## LOC542153 – Protein-serine/threonine phosphatase, Zea mays

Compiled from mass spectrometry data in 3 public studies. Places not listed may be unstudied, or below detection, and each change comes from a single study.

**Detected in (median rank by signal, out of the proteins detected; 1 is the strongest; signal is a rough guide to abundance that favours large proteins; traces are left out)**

- root	no. 1400 of 5200 (1 study)
- leaf	no. 940 of 1500 (1 study)

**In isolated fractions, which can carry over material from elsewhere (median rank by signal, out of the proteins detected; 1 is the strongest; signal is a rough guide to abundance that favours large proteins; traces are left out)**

- root, soluble fraction	no. 300 of 1100 (1 study)